## Sus scrofa FARSB (Phenylalanine--tRNA ligase beta subunit)

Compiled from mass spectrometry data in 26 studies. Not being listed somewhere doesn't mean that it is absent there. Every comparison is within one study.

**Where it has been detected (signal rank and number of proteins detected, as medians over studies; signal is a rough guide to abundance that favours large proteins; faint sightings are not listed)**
- pancreatic ductal organoids; #630 of 8300 (1 study)
- pancreas; #600 of 6500 (2 studies, 450 to 740)
- cerebral cortex; #570 of 4600 (1 study)
- small intestine submucosa; #340 of 1300 (1 study)
- skeletal muscle; #580 of 3000 (1 study)
- kidney; #630 of 3300 (1 study)
- caudate nucleus; #900 of 5100 (1 study)
- IPEC-J2 cells; #590 of 2000 (1 study)
- IPEC-J2 cells (Sus scrofa with Salmonella enterica); #600 of 2100 (1 study)
- granulosa cells; #860 of 4300 (1 study)
- lung upper lobe; #910 of 2900 (1 study)
- lung lower lobe; #960 of 3200 (1 study)
- peripheral blood mononuclear cells; #950 of 2800 (1 study)
- jejunum (Sus scrofa domesticus with Porcine epidemic diarrhea virus); #660 of 1300 (1 study)
- liver; #1200 of 3700 (2 studies, 1000 to 1300)
- anterior pituitary cells; #1600 of 6400 (1 study)
- lung; #1300 of 4200 (2 studies, 1000 to 1500)
- artery; #910 of 2100 (1 study)
- airway leukocytes; #1000 of 2400 (1 study)
- jejunum; #800 of 1300 (1 study)
- distal colon; #1300 of 3200 (1 study)
- heart left ventricle; #1400 of 3500 (1 study)
- endometrium; #1700 of 5100 (1 study)
- stomach fundus; #1200 of 2400 (1 study)
- vocal fold; #970 of 1600 (1 study)
- jejunum; #1400 of 3500 (1 study)
- proximal colon; #1500 of 3500 (1 study)
- duodenum; #1600 of 3500 (1 study)
- heart; #1300 of 2400 (1 study)
- stomach pylorus; #1600 of 3000 (1 study)
- cecum; #1700 of 3500 (1 study)
- ileum; #1700 of 3300 (1 study)
- lung; #2400 of 4600 (1 study)

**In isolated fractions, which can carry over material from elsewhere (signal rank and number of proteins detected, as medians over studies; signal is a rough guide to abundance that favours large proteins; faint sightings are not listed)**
- gastric parietal cells, tubulovesicles; #290 of 2400 (1 study)
- liver, microsomes; #320 of 1600 (1 study)
- liver, microsomes; #430 of 1800 (1 study)
- gastric parietal cells, stimulation-associated vesicles; #690 of 2400 (1 study)